Homo sapiens Sialidase-3 (NEU3)

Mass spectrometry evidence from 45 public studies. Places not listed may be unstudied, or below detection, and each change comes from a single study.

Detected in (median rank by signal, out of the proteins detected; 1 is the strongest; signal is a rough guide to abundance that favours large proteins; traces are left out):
- cerebellum: rank 1700 of 2900 (1 study)
- soleus muscle: rank 2600 of 5800 (1 study)
- skeletal muscle: rank 2100 of 3900 (2 studies, 2100 to 2200)
- sperm: rank 2900 of 6800 (2 studies, 2700 to 3000)
- induced hepatocytes: rank 3100 of 5900 (1 study)
- cerebral cortex: rank 3400 of 6100 (2 studies, 3200 to 3500)
- ME-1 cells: rank 3500 of 5800 (1 study)
- mammary xenograft tumor (Homo sapiens with Mus musculus): rank 4300 of 8100 (1 study)
- white matter: rank 4000 of 6900 (1 study)
- LP-1 cells: rank 4500 of 8100 (1 study)
- JJN-3 cells: rank 4600 of 8400 (1 study)
- HepG2 cells: rank 4600 of 8200 (1 study)
- prefrontal cortex: rank 5000 of 8500 (1 study)
- cultured cancer cells: rank 5400 of 8300 (1 study)
- MIA PaCa-2 cells: rank 5800 of 8600 (1 study)
- OPM-2 cells: rank 5700 of 8100 (1 study)
- MDA-MB-468 cells: rank 6900 of 11000 (1 study)
- Merkel cell carcinoma xenograft tumor (Homo sapiens with Mus musculus): rank 7500 of 11000 (1 study)

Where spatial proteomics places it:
- plasma membrane: NCI-H322 cells, HEK293 cells, A549 cells

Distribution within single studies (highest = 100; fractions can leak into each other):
- T47D cells 100, HCC38 cells 85, HCC1143 cells 74, HCC1419 cells 58, down to CAL-51 cells 49
- LC4-1 cells 100, NALL-1 cells 86, MN-60 cells 83, KARPAS-45 cells 82, down to CCRF-HSB-2 cells 33

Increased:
- migrasomes purified from human 786-O renal carcinoma cells | ITM2B knockdown vs control | 1.5-fold (n=3)
- human cerebral organoids derived from stem cells | day 25 vs day 0 of differentiation | 1.5-fold (n=4)
- human cerebral organoids derived from stem cells | day 43 vs day 0 of differentiation | 1.3-fold (n=4)
- 10-week cortical organoids differentiated from human induced pluripotent stem cells vs human induced pluripotent stem cells (UCLiOO017-A-1 line) | cortical organoids (IDMA medium) vs undifferentiated iPSCs | 1.9-fold (n=3)
- cultured human cells | FBL knockdown vs scrambled control, 96 h | 1.3-fold (n=3)
- human DLD-1 colorectal cancer cells | WEHI-092 (10 µM, 6 h) vs DMSO | 2.1-fold (n=5)
- human DLD-1 colorectal adenocarcinoma cells | WEHI-092 (6 h) vs DMSO | 2.1-fold (n=5)
- human HT-1080 cells | NCGC-6782 (1 µM, 24 h) vs DMSO | 2.2-fold (n=4)
- human Ff-I01 iPSCs differentiated into hepatocyte-like cells in 2D culture | day 13 of differentiation vs day 0 iPSCs | 2.2-fold (n=3)
- lysosomes isolated by Lyso-IP from human K562 CRISPRi cells (total lysosomal extract) | MYLIP knockdown vs non-targeting control | 1.5-fold (n=3)
- human K562 chronic myeloid leukemia cells and their imatinib-resistant derivative ImR | imatinib-resistant ImR vs parental K562, both drug-free | 1.3-fold (n=4)
- human NCI-H2030 lung cancer cells | CDS2 knockout vs control sgRNA | 1.6-fold (n=4)

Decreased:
- FACS-sorted erythroid cells from in vitro differentiation of human CD34+ hematopoietic stem and progenitor cells | polychromatophilic stage vs late basophilic stage | 1.6-fold (n=4)
- human HEK293T cells | chronic heat stress 39 °C for 4 days vs 37 °C, wild type | 1.6-fold (n=3)
- human HEK293T cells | chronic heat stress 39 °C for 4 days vs 37 °C, Hsp90α knockout | 2.6-fold (n=3)
- human HEK293T cells | chronic heat stress 39 °C for 4 days vs 37 °C, Hsp90β knockout | 2.2-fold (n=3)
- H9 human embryonic stem cells differentiating into induced neurons by NGN2 induction | day 1 vs day 0 of neuronal differentiation | 1.7-fold (n=2)
- H9 human embryonic stem cells differentiating into induced neurons by NGN2 induction | day 2 vs day 0 of neuronal differentiation | 2.2-fold (n=2)
- H9 human embryonic stem cells differentiating into induced neurons by NGN2 induction | day 4 vs day 0 of neuronal differentiation | 2.5-fold (n=2)
- H9 human embryonic stem cells differentiating into induced neurons by NGN2 induction | day 6 vs day 0 of neuronal differentiation | 2.6-fold (n=2); this study has 3 more such comparisons
- lysosomes isolated by Lyso-IP from human K562 CRISPRi cells (total lysosomal extract) | ATP6V1E1 knockdown vs non-targeting control | 1.3-fold (n=3)
- human U251 glioblastoma cells under continuous temozolomide treatment | temozolomide for 21 days vs untreated | 2.3-fold (n=5)

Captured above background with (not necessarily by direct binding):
- anti-HA pull-downs from FBXO31-knockout human HEK293T cells expressing HA-FBXO31(ΔF-box, D334N) vs FBXO31-knockout human HEK293T cells without HA-tagged bait, anti-HA pull-downs | HA-FBXO31(ΔF-box, D334N) pull-down vs no-bait control, untreated cells | quantified only in D334N IP (n=3)

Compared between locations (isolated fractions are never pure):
- extracellular vesicles isolated by density gradient from postmortem brain tissue of individuals with Alzheimer's disease | density fraction 4 (endo-lysosomal-enriched EVs) vs fraction 1 (plasma membrane-enriched EVs) | 2.5-fold lower (n=8)
- extracellular vesicles isolated by density gradient from postmortem brain tissue of individuals with Alzheimer's disease | density fraction 8 vs fraction 1 | 6.5-fold lower (n=5)
- Homo sapiens CD4+ T cells | membrane/organelle fraction vs cytosol, resting cells | 2.4-fold higher (n=3)
- extracellular vesicles from conditioned medium of human Jurkat cells | 30,000 g pellet vs 10,000 g pellet | 1.6-fold higher (n=3)
- extracellular vesicles from conditioned medium of human Jurkat cells | 100,000 g pellet vs 10,000 g pellet | 2.2-fold higher (n=3)

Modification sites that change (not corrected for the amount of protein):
- S313 phosphorylation (Q9UQ49): human DLD-1 cells | 10% serum (10 min) vs untreated | 13-fold lower (n=4)
- S423 phosphorylation (Q9UQ49): human BL-2 Burkitt lymphoma cells | 30 min anti-IgM stimulation vs unstimulated, both with DMSO solvent | 2.7-fold higher (n=2)
- T416 phosphorylation (Q9UQ49): human BL-2 Burkitt lymphoma cells | 30 min anti-IgM stimulation vs unstimulated, both with DMSO solvent | 1.4-fold higher (n=2)